Cupriavidus necator hoxY (NAD-reducing hydrogenase HoxS subunit delta)

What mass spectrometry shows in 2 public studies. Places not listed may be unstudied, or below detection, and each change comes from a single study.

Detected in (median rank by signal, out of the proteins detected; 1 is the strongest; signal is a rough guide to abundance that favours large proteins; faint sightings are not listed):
cultured cells	rank 160 of 3100 (2 studies, 9 to 320)

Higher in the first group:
Cupriavidus necator H16 strain 2071 autotrophic cultures; 5% CO2 vs 0.05% CO2: 2× (n=3)

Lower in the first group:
Cupriavidus necator H16 cells from substrate-limited chemostats; dilution rate 0.25 per h vs 0.05 per h, both fructose-limited: 6.8× (n=4)